pmp-3 – Peroxisomal Membrane Protein related in Caenorhabditis elegans

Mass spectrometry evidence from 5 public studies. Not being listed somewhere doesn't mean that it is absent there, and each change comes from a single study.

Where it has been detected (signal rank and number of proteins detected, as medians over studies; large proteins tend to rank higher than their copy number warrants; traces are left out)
• young adult	#2400 of 5400 (1 study)
• whole animal	#3100 of 6000 (1 study)
• whole organism	#3500 of 5300 (1 study)

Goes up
• day 6 vs day 0, wild type [insoluble protein aggregates from Caenorhabditis elegans]: 1.6× (n=3)

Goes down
• UV-B (60 mJ/cm2, 6 h) vs mock treatment [whole L1 larvae of Caenorhabditis elegans (wild type N2)]: 2.2× (n=5)
• UV-B (60 mJ/cm2, 6 h) vs mock treatment [whole L1 larvae of Caenorhabditis elegans lin-52(n771) mutants]: 2.3× (n=5)